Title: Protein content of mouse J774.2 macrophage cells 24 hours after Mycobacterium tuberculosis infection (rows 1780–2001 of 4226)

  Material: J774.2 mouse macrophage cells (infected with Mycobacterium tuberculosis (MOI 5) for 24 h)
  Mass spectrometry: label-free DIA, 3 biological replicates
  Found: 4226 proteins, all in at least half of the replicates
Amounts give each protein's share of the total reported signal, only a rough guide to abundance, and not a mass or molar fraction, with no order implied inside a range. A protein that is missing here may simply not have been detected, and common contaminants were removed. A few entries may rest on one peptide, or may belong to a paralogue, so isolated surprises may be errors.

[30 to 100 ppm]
Aatf; Abcb7; Acaca; Acbd3; Acin1; Agk; Aimp2; Ak3; Akr7a2.
Aldh3a2; Alg5; Apip; Arfgef2; Arrb1; Asrgl1; Atp5mj; Aup1; Bcas2.
Bet1; Brd4; Bri3bp; Bst2; Cadm1; Card9; Ccdc86; Ccl4; Cd180.
Cdk2; Cebpz; Cfb; Chchd2; Ckap5; Clint1; Clip1; Clptm1; Clptm1l.
Cops6; Crk; Csf1r; Cst3; Cul1; Cul2; Cybc1; Dad1; Dcakd.
Ddx42; Dennd10; Denr; Dhodh; Dhrs7; Dnajc11; Dnajc3; Dph5; Drap1.
Drg2; Dynll2; Edc4; Edf1; Elovl1; Emc2; Eps8; Ethe1; Exosc2.
Fam162a; Fam50a; Gapvd1; Gas7; Gdi1; Gfpt1; Gk; Glb1; Gmppb.
Gmpr2; Gna13; Gnaq; Gnl2; Gpd2; Grhpr; Gsdmd; Gtf2i; Hax1.
Hccs; Hdgfl2; Hells; Hnrnpll; Hpf1; Hsd17b7; Iah1; Ifi44l; Ikbkb.
Inpp5f; Ipo4; Isoc1; Jagn1; Kiaa0513; Lancl2; Lemd2; Lilrb4a; Limd2.
Lsm6; Lyar; Lyz2; Macf1; Map4k4; Marcks; Mcmbp; Mien1; Mrfap1.
Mrpl21; Mrpl3; Mrpl45; Mrps28; Msto1; Mta3; Myo18a; Napsa; Ndufb11.
Ndufb7; Ndufv2; Nipsnap1; Nmd3; Noc2l; Npepl1; Nqo2; Nrp1; Nt5c.
Nub1; Nubp1; Nup160; Nup98; Otud6b; Ovca2; P3h2; Pdcd11; Pdcd6.
Pdcl3; Pds5a; Pgm2; Pgm3; Phax; Plod3; Plscr3; Poldip3; Polr1c.
Polr2e; Pon2; Ppih; Ppp2cb; Ppp2r5c; Prl7c1; Prmt5; Prpf4; Prpsap1.
Prrc2a; Psmd10; Ptgs2; Ptpn18; Ptpn7; Ester hydrolase C11orf54 homolog (Q91V76); Rab21; Rad21; Rad23a.
Rad50; Rad51; Ranbp2; Rassf4; Rdh13; Rprd1b; RtcA; Safb; Sar1b.
Sec11a; Septin6; Sf3a2; Sh3glb1; Sh3pxd2b; Slc16a1; Slc27a1; Slc7a5; Slx9.
Smarca4; Smpdl3b; Smyd5; Snap23; Spag7; Spag9; Sqor; Stk24; Stk4.
Stoml2; Stx12; Stxbp1; Syne1; Taok1; Taok3; Tbc1d15; Tbcc; Tfam.
Tfrc; Tial1; Timm44; Tmem160; Tnfaip8l2; Trmt1l; Tsnax; Tubg1; Tubgcp2.
Txnl4a; Ubap2; Ube2l6; Ube2v1; Uchl3; Ufl1; Ufsp2; Usp10; Usp7.
Vma22; Vps26b; Vps45; Xaf1; Yipf4; Znrd2.